Title: Flavobacterium johnsoniae Ferritin (Fjoh_0690)

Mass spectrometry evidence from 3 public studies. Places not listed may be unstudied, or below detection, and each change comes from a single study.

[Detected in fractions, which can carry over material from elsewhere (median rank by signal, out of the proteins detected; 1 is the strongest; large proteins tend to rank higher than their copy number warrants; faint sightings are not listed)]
- cultured cells, outer membrane — no. 31 of 1800 (1 study)
- cultured cells, soluble fraction — no. 140 of 2400 (1 study)
- cultured cells, membranes — no. 450 of 1600 (1 study)